== sel – Protein seele in Drosophila melanogaster ==

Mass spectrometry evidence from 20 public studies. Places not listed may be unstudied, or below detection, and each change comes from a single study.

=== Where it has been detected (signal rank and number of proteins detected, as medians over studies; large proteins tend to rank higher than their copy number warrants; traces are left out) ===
S2 cells (Drosophila melanogaster with Cricket paralysis virus); no. 190 of 1400 (1 study)
S2 cells; no. 200 of 1400 (1 study)
prepupa; no. 470 of 6900 (1 study)
larva; no. 890 of 5100 (2 studies, 740 to 1000)
flight muscle; no. 660 of 2200 (1 study)
testis; no. 1300 of 5700 (1 study)
midgut; no. 750 of 1900 (2 studies, 640 to 850)
whole body; no. 1200 of 3100 (3 studies, 1000 to 1900)
S2R+ cells; no. 1400 of 4200 (1 study)
male accessory gland; no. 840 of 1500 (1 study)
embryo; no. 940 of 1600 (1 study)
head; no. 2900 of 5300 (3 studies, 2500 to 3800)

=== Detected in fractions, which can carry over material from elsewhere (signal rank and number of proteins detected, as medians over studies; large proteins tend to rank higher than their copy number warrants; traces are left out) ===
L2-4 cells, membranes; no. 150 of 3900 (1 study)
S2 cells, lipid droplets; no. 360 of 4100 (1 study)
L2-4 cells, cytoplasm; no. 340 of 3300 (1 study)
L2-4 cells, soluble nuclear extract; no. 380 of 3800 (1 study)
L2-4 cells, chromatin; no. 500 of 3400 (1 study)

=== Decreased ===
POLγ exonuclease-deficient mtDNA mutator vs tamas wild-type control [fat body of third instar Drosophila melanogaster larvae]: 2.5x (n=4)
P. entomophila infection (6 h) vs uninfected [dissected guts of adult male Drosophila melanogaster]: 1.5x (n=5)
0 h RPF vs -4 h RPF [midguts of w1118 Drosophila melanogaster animals]: 1.6x (n=4)
Fl(2)d knockdown vs lacZ control knockdown [Drosophila S2R+ cells]: 2.7x (n=4)

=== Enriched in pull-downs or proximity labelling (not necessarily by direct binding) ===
Golgi Mgat2-TurboID vs cytosolic V5-TurboID labeling [NeutrAvidin pull-downs of biotinylated proteins from fat body of Drosophila melanogaster larvae 6 h after wing imaginal disc ablation]: 100x (n=3)
ER BirA*G3-ER vs cytosolic V5-TurboID labeling [NeutrAvidin pull-downs of biotinylated proteins from fat body of Drosophila melanogaster larvae 6 h after wing imaginal disc ablation]: 56x (n=3)
Golgi Mgat2-TurboID vs lacZ without TurboID [NeutrAvidin pull-downs of biotinylated proteins from fat body of Drosophila melanogaster larvae 6 h after wing imaginal disc ablation]: 4.7x (n=3)
Golgi Mgat2-TurboID vs cytosolic V5-TurboID labeling [NeutrAvidin pull-downs of biotinylated proteins from fat body of Drosophila melanogaster larvae 0 h after wing imaginal disc ablation]: 2500x (n=3)
ER BirA*G3-ER vs cytosolic V5-TurboID labeling [NeutrAvidin pull-downs of biotinylated proteins from fat body of Drosophila melanogaster larvae 0 h after wing imaginal disc ablation]: 690x (n=3)
dSTING-MiniTurbo pull-down vs EGFP control [streptavidin pull-downs of biotinylated proteins from Drosophila S2 cells]: 6.1x (n=6)